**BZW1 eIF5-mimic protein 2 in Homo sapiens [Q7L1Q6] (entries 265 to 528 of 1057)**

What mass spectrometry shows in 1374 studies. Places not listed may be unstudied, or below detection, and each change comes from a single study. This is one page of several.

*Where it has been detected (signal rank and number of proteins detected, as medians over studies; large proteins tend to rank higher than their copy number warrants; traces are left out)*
thymus	rank 580 of 3100 (1 study)
OSU-CLL cells	rank 310 of 840 (1 study)
stem cell-derived cerebral organoids	rank 790 of 5600 (1 study)
MDA-MB-468 cells	rank 790 of 5600 (5 studies, 170 to 1300)
DLD-1 cells	rank 690 of 4200 (8 studies, middle half 610 to 800)
NB4 cells	rank 740 of 4900 (2 studies, 590 to 900)
SKM-1 cells	rank 820 of 6000 (1 study)
myoblasts	rank 550 of 2700 (2 studies, 400 to 700)
MCF-7 cells	rank 710 of 4400 (34 studies, middle half 540 to 970)
SaOS-2 cells	rank 780 of 5400 (2 studies, 610 to 960)
THP-1 cells	rank 740 of 4800 (16 studies, middle half 560 to 910)
AML blasts	rank 820 of 5800 (2 studies, 420 to 1200)
mature monocyte-derived dendritic cells	rank 660 of 3800 (1 study)
MEL202 R625G-DEG cells	rank 960 of 7900 (1 study)
NCI-H2030 cells	rank 810 of 5600 (2 studies, 770 to 850)
pancreatic duct-like organoids	rank 780 of 5200 (2 studies, 650 to 910)
umbilical vein endothelial cells	rank 700 of 4100 (6 studies, 480 to 1200)
Huh7 cells	rank 900 of 6900 (13 studies, middle half 550 to 1100)
intrahepatic cholangiocarcinoma cell lines	rank 560 of 2700 (1 study)
MAST109 cells	rank 1000 of 8700 (1 study)
HFF-1 cells (Homo sapiens with Human betaherpesvirus 5)	rank 790 of 5100 (1 study)
CHLA-266 cells	rank 580 of 2700 (1 study)
cytotrophoblast progenitor cells	rank 600 of 2900 (1 study)
intestinal organoids	rank 380 of 1200 (2 studies, 370 to 390)
low-density neutrophils	rank 630 of 3200 (1 study)
A549-ACE2 cells (Homo sapiens with Severe acute respiratory syndrome-related coronavirus)	rank 840 of 5700 (1 study)
NT2-D1 cells	rank 780 of 4800 (1 study)
Jurkat cells	rank 850 of 5600 (19 studies, middle half 620 to 1200)
C1R cells	rank 530 of 2200 (1 study)
iPSC-derived microglia	rank 910 of 6500 (3 studies, 820 to 1300)
low-grade serous ovarian carcinoma cell lines	rank 840 of 5500 (1 study)
ML-2 cells	rank 870 of 5800 (1 study)
MFM223 and MDA-MB-231 cells	rank 950 of 6900 (1 study)
stratum corneum	rank 680 of 3500 (1 study)
iPSC-derived midbrain dopaminergic neurons	rank 940 of 6800 (2 studies, 930 to 950)
MUTZ-3 cells	rank 740 of 4200 (1 study)
pancreatic ductal adenocarcinoma cells	rank 430 of 1400 (1 study)
mesenchymal stem cells	rank 800 of 4800 (4 studies, 260 to 1200)
U937 cells	rank 880 of 5800 (5 studies, 450 to 1200)
D283 Med cells	rank 1100 of 9600 (1 study)
NB1 cells	rank 1100 of 8300 (2 studies, 990 to 1100)
LS180 cells	rank 1200 of 11000 (1 study)
CD4+CCR6+ T cells	rank 820 of 5000 (1 study)
sputum	rank 540 of 2200 (2 studies, 330 to 760)
MOLM-13 cells	rank 890 of 5800 (3 studies, 710 to 1600)
tear fluid	rank 640 of 3000 (5 studies, 530 to 1500)
lentoid bodies	rank 1100 of 8700 (1 study)
HT-29 cells	rank 990 of 7100 (6 studies, 610 to 2400)
ovarian tumor	rank 1000 of 7300 (3 studies, 840 to 1200)
HCC827 cells	rank 780 of 4500 (2 studies, 220 to 1300)
HEK293 cells	rank 860 of 5400 (51 studies, middle half 650 to 1100)
coronary artery endothelial cells	rank 730 of 3900 (4 studies, 590 to 1400)
pancreatic cancer cell lines	rank 690 of 3500 (1 study)
urothelial tumor cells	rank 710 of 3700 (1 study)
GAMG cells	rank 980 of 7000 (2 studies, 860 to 1100)
EGI-1 cells	rank 900 of 5800 (1 study)
Huh-7 Lunet cells	rank 610 of 2700 (1 study)
meibomian gland carcinoma cells	rank 720 of 3800 (1 study)
PC-3 and PC-3M cells	rank 600 of 2600 (1 study)
Panc 10.05 cells	rank 870 of 5500 (1 study)
Caco-2 cells	rank 830 of 4900 (6 studies, 280 to 1400)
urothelial tumoroids	rank 730 of 3800 (1 study)
U-87 MG cells	rank 860 of 5200 (4 studies, 29 to 1600)
THP-1 macrophages	rank 820 of 4800 (9 studies, middle half 340 to 1000)
tumor interstitial fluid	rank 570 of 2200 (1 study)
monocyte-derived mature dendritic cells	rank 750 of 3900 (1 study)
iPSC-derived astrocytes	rank 990 of 6800 (4 studies, 860 to 1200)
HEK293T cells	rank 880 of 5400 (44 studies, middle half 580 to 1100)
KBM-7 cells	rank 1000 of 7500 (1 study)
PANC-1 and stellate cell co-culture	rank 570 of 2200 (1 study)
TEX cells	rank 1000 of 6800 (1 study)
ovarian carcinoma	rank 810 of 4400 (1 study)
cerebral organoids	rank 890 of 5400 (9 studies, middle half 680 to 1000)
A549 cells (Homo sapiens with Human adenovirus C serotype 5)	rank 910 of 5600 (1 study)
HBEC3-KT cells	rank 830 of 4600 (1 study)
breast cell lines	rank 600 of 2300 (1 study)
induced neurons	rank 940 of 5900 (5 studies, 420 to 2200)
astrocytes	rank 780 of 4000 (3 studies, 560 to 1300)
HFF-1 cells	rank 850 of 4700 (4 studies, 710 to 1400)
SET-2 cells	rank 950 of 5900 (1 study)
Hs 766T cells	rank 610 of 2400 (2 studies, 410 to 810)
liver metastasis	rank 1000 of 7000 (1 study)
microglia	rank 1100 of 7200 (1 study)
pancreatic β-like cell spheroids	rank 610 of 2400 (1 study)
A375R cells	rank 950 of 5600 (1 study)
CD8+ CAR-T cells	rank 1000 of 6400 (1 study)
skin organoid epidermis	rank 1100 of 7100 (1 study)
UT-7 cells	rank 970 of 5900 (1 study)
U251 cells	rank 1000 of 6600 (2 studies, 860 to 1200)
HK-2 cells (Homo sapiens with Severe acute respiratory syndrome coronavirus 2)	rank 840 of 4300 (1 study)
THP-1 cells (Homo sapiens with Semliki Forest virus)	rank 900 of 4900 (1 study)
SQ20B cells	rank 730 of 3200 (1 study)
LX-2 cells	rank 1100 of 7300 (2 studies, 680 to 1500)
HGEK-16 gingival keratinocytes	rank 710 of 3100 (1 study)
RKO cells	rank 930 of 5200 (9 studies, middle half 800 to 1100)
HK-2 cells	rank 870 of 4600 (2 studies, 850 to 890)
mature monocyte-derived dendritic cells (Homo sapiens with human herpesvirus 1)	rank 790 of 3800 (1 study)
T24 cells	rank 700 of 3000 (3 studies, 590 to 720)
T-REx-293 cells	rank 1100 of 7100 (2 studies, 770 to 1400)
RPMI-8226 cells	rank 1000 of 6200 (2 studies, 960 to 1100)
OVCAR-3 cells	rank 1100 of 7300 (3 studies, 510 to 1700)
neuroblastoma cells	rank 800 of 3800 (1 study)
OVCAR-8 cells	rank 1000 of 6300 (2 studies)
H441 cells	rank 1100 of 7600 (3 studies, 720 to 1400)
DAOY cells	rank 1000 of 5900 (2 studies, 980 to 1000)
SK-N-SH cells (Homo sapiens with Severe acute respiratory syndrome coronavirus 2)	rank 880 of 4600 (1 study)
T47D cells	rank 850 of 4300 (8 studies, middle half 660 to 1300)
ocular surface	rank 520 of 1600 (1 study)
SK-OV-3 cells	rank 860 of 4400 (4 studies, 330 to 1800)
lung microvascular endothelial cells	rank 890 of 4600 (1 study)
KM12L4a cells	rank 980 of 5600 (1 study)
HGEK-16 gingival keratinocytes (Homo sapiens with Aggregatibacter aphrophilus)	rank 760 of 3300 (1 study)
neural stem cell spheroids	rank 680 of 2600 (1 study)
bone marrow leukemic blasts	rank 610 of 2200 (1 study)
BxPC-3 cells	rank 760 of 3300 (3 studies, 520 to 770)
A431/CCKBR cells	rank 780 of 3500 (1 study)
iPSC-derived neurons	rank 1100 of 6800 (6 studies, 520 to 1900)
SW620 cells	rank 930 of 5000 (6 studies, 390 to 1100)
pancreatic tumor	rank 1200 of 7600 (3 studies, 540 to 1400)
AsPC-1 cells	rank 830 of 4000 (3 studies, 800 to 1700)
BJ fibroblasts	rank 660 of 2500 (1 study)
proximal tubular epithelial cells	rank 1100 of 6400 (1 study)
KGN cells	rank 840 of 4100 (3 studies, 790 to 1200)
skin-derived mast cells	rank 840 of 4100 (1 study)
primary hepatocytes	rank 980 of 5400 (2 studies, 940 to 1000)
lymphoblastoid cells	rank 800 of 3600 (2 studies, 670 to 920)
carotid artery	rank 620 of 2200 (1 study)
HSMM-C3 cells	rank 860 of 4100 (1 study)
dermal fibroblasts	rank 980 of 5300 (10 studies, middle half 780 to 1100)
OPM-2 cells	rank 1200 of 8100 (1 study)
HD-MB03 cells	rank 880 of 4300 (2 studies, 780 to 990)
monocytes (Homo sapiens with Zika virus)	rank 720 of 2800 (1 study)
monocyte-derived mature dendritic cells (Homo sapiens with Human alphaherpesvirus 1)	rank 840 of 3900 (1 study)
HCCLM3 cells	rank 1000 of 5800 (1 study)
teratoma	rank 790 of 3400 (1 study)
pancreatic stellate cells	rank 710 of 2800 (2 studies, 650 to 770)
head and neck squamous cell carcinoma tumor	rank 1300 of 9200 (1 study)
A375 cells	rank 1000 of 5600 (14 studies, middle half 870 to 1200)
KCNR cells	rank 1300 of 8700 (1 study)
HEK293A cells	rank 900 of 4400 (1 study)
melanoma	rank 1200 of 7300 (3 studies, 780 to 1300)
3D bone model	rank 790 of 3300 (1 study)
HPDE cells	rank 690 of 2500 (1 study)
HPB-ALL cells	rank 780 of 3200 (1 study)
IGROV1 cells	rank 990 of 5200 (1 study)
jejunal enteroids	rank 1100 of 6700 (1 study)
OCI-AML2 cells	rank 1100 of 6100 (1 study)
myoblasts (Homo sapiens with Zika virus)	rank 790 of 3300 (1 study)
prostate cancer cells	rank 930 of 4500 (4 studies, 370 to 2000)
ventricular zone	rank 700 of 2600 (1 study)
SCC-25 cells	rank 790 of 3300 (1 study)
lung	rank 880 of 4000 (8 studies, middle half 700 to 1200)
adipocytes	rank 850 of 3700 (2 studies, 640 to 1100)
LP-1 cells	rank 1300 of 8100 (1 study)
tumor	rank 1100 of 6200 (1 study)
retinal pigment epithelium	rank 1200 of 7100 (1 study)
RPTEC/TERT1 cells	rank 810 of 3300 (2 studies, 770 to 860)
hepatocyte spheroids	rank 800 of 3200 (3 studies, 640 to 1100)
bone marrow stromal stem cells	rank 860 of 3700 (1 study)
HGEK-16 gingival keratinocytes (Homo sapiens with Aggregatibacter actinomycetemcomitans)	rank 810 of 3300 (1 study)
N/TERT-1 keratinocytes	rank 1200 of 6900 (1 study)
VCaP cells	rank 1100 of 6300 (2 studies, 900 to 1400)
HEK293T cells (Homo sapiens with Severe acute respiratory syndrome coronavirus 2)	rank 1000 of 5200 (1 study)
brain organoids (Homo sapiens with Oropouche virus)	rank 1000 of 5200 (1 study)
RT-112 cells	rank 720 of 2600 (2 studies, 410 to 1000)
HL-60 cells	rank 880 of 3800 (5 studies, 690 to 1600)
CD34+ bone marrow cells	rank 920 of 4100 (1 study)
exocrine pancreas parenchyma	rank 710 of 2500 (1 study)
AC16 cells (Homo sapiens with Severe acute respiratory syndrome coronavirus 2)	rank 950 of 4400 (1 study)
LGG275 astrocytoma cells	rank 1000 of 5300 (1 study)
NCI-H838 cells	rank 810 of 3100 (1 study)
iPSC-derived neural stem cells (Homo sapiens with Dengue virus)	rank 560 of 1500 (1 study)
bone marrow plasma cells	rank 960 of 4400 (2 studies, 790 to 1100)
trophectoderm stem cells	rank 800 of 3000 (1 study)
SU.86.86 cells	rank 1300 of 7900 (1 study)
OCI-Ly1 cells	rank 1300 of 7900 (1 study)
ChiPS4 cells	rank 900 of 3900 (1 study)
SW1710 cells	rank 730 of 2500 (1 study)
adipose-derived stem cells	rank 810 of 3100 (1 study)
K562 cells	rank 1100 of 5900 (23 studies, middle half 630 to 1300)
MO3.13 cells	rank 630 of 1800 (4 studies, 480 to 980)
mature monocyte-derived dendritic cells (Homo sapiens with human herpesvirus 2)	rank 910 of 3800 (1 study)
frontal lobe	rank 800 of 3000 (1 study)
CD34+ hematopoietic stem/progenitor cells	rank 1200 of 7000 (1 study)
A-498 cells	rank 1100 of 5300 (2 studies, 940 to 1200)
DKFZ-BT66 cells	rank 1100 of 5700 (1 study)
breast tumor	rank 940 of 4100 (7 studies, 580 to 2400)
HSC-6 cells	rank 840 of 3200 (1 study)
HGEK-16 gingival keratinocytes (Homo sapiens with Aggregatibacter aphrophilus with Aggregatibacter actinomycetemcomitans)	rank 860 of 3300 (1 study)
monocyte-derived mature dendritic cells (Homo sapiens with Human alphaherpesvirus 2)	rank 920 of 3900 (1 study)
iPSC-derived cortical neurons	rank 1100 of 5500 (2 studies, 970 to 1200)
JeKo-1 cells	rank 1100 of 5500 (1 study)
glioblastoma cells	rank 1200 of 6400 (5 studies, 550 to 1700)
HMEC-1 cells	rank 860 of 3300 (1 study)
pluripotent stem cell-derived neurons	rank 960 of 4100 (1 study)
monocytes	rank 810 of 2900 (4 studies, 430 to 2400)
CCRF-CEM cells	rank 910 of 3600 (1 study)
urinary bladder	rank 830 of 3100 (2 studies, 160 to 1500)
esophagus	rank 1000 of 4600 (4 studies, 880 to 2000)
dental pulp stem cells	rank 990 of 4400 (1 study)
SK-MEL-28 cells	rank 1300 of 7000 (2 studies, 1000 to 1500)
cultured breast cell line	rank 1300 of 6900 (1 study)
LS174T cells	rank 1000 of 4700 (2 studies, 910 to 1200)
LNCaP cells	rank 1100 of 5000 (8 studies, middle half 780 to 1100)
amnion	rank 690 of 2100 (1 study)
transplanted colon organoids	rank 1000 of 4700 (1 study)
iPSC-derived midbrain progenitor cells	rank 1200 of 6700 (1 study)
HFE145 cells	rank 740 of 2400 (1 study)
Caki-1 cells	rank 720 of 2200 (3 studies, 440 to 1100)
HPAC cells	rank 750 of 2400 (3 studies, 410 to 1000)
RC-K8 cells	rank 1400 of 7800 (1 study)
leukemic stem/progenitor cells	rank 1400 of 7800 (1 study)
MD55A3 cells	rank 1300 of 7700 (1 study)
THP-1 cells (Homo sapiens with Mycobacterium marinum)	rank 850 of 3100 (1 study)
cortical organoids	rank 1100 of 4900 (4 studies, 370 to 2300)
colon organoids	rank 890 of 3300 (3 studies, 850 to 980)
EBC-1 cells	rank 1100 of 5000 (2 studies, 660 to 1500)
glioma stem cells	rank 1300 of 7000 (3 studies, 440 to 1500)
peripheral blood mononuclear cells	rank 1200 of 5900 (5 studies, 770 to 2100)
iPSC-derived neural stem cells	rank 600 of 1500 (1 study)
HMy2.C1R cells	rank 1400 of 7700 (1 study)
Patu-T cells	rank 810 of 2800 (1 study)
HMC3 cells	rank 1400 of 8100 (2 studies, 890 to 1900)
KM12C cells	rank 1300 of 6800 (1 study)
PEO1 cells	rank 1200 of 6300 (1 study)
midbrain organoids	rank 1000 of 4400 (2 studies, 890 to 1200)
PSN1 cells	rank 1500 of 8900 (1 study)
ERα-CALUX cells	rank 1100 of 4700 (1 study)
PL45 cells	rank 780 of 2500 (1 study)
Burkitt lymphoma tumor	rank 1100 of 4900 (1 study)
BE(2)-C cells	rank 1200 of 5400 (2 studies, 1000 to 1300)
testis	rank 970 of 3900 (2 studies, 960 to 980)
monocyte-derived macrophages	rank 1000 of 4300 (9 studies, middle half 560 to 1600)
cardiac fibroblasts	rank 890 of 3200 (2 studies, 770 to 1000)
A549 cells (Homo sapiens with Severe acute respiratory syndrome coronavirus 2)	rank 1000 of 4100 (4 studies, 570 to 1600)
mobilized peripheral blood CD34+ cells	rank 1400 of 8300 (1 study)
MOLT-16 cells	rank 920 of 3400 (1 study)
pancreatic neuroendocrine neoplasm	rank 1300 of 7000 (1 study)
skin fibroblasts	rank 1000 of 4100 (9 studies, middle half 570 to 1100)
prostate cancer organoids	rank 1300 of 7100 (1 study)
activated CD4+ T cells	rank 940 of 3400 (1 study)
OMM2.5 cells	rank 930 of 3400 (1 study)
epidermis of skin equivalent	rank 970 of 3700 (1 study)
H292 cells	rank 660 of 1700 (1 study)
HaCaT cells	rank 1000 of 3900 (7 studies, 170 to 1900)
sperm	rank 1000 of 4000 (7 studies, 320 to 2700)
HCC1937 cells	rank 1000 of 4100 (1 study)
metastatic tumor	rank 740 of 2100 (1 study)
22Rv1 cells	rank 1200 of 5100 (8 studies, middle half 1000 to 1200)
granulosa cells	rank 1000 of 4000 (4 studies, 940 to 1700)
Caki-2 cells	rank 750 of 2100 (2 studies, 510 to 1000)
NCI-H1650 cells	rank 950 of 3300 (1 study)
colon goblet cells	rank 1400 of 6800 (1 study)
LNCaP-abl cells	rank 720 of 1900 (1 study)
skeletal muscle organoids	rank 500 of 920 (1 study)
hepatocyte-like cells	rank 950 of 3300 (1 study)
testicular peritubular cells	rank 840 of 2600 (2 studies, 810 to 880)
MelJuSo cells	rank 1200 of 5000 (2 studies, 960 to 1400)
SK-MEL-239 cells	rank 1100 of 4700 (1 study)
lung tumor	rank 1200 of 4700 (5 studies, 920 to 1600)
blood serum	rank 610 of 1300 (1 study)
iPSC-derived macrophages	rank 1100 of 4500 (4 studies, 910 to 1600)
BEAS-2B cells	rank 1200 of 5100 (2 studies, 950 to 1500)
HepAD38 cells	rank 1100 of 4400 (1 study)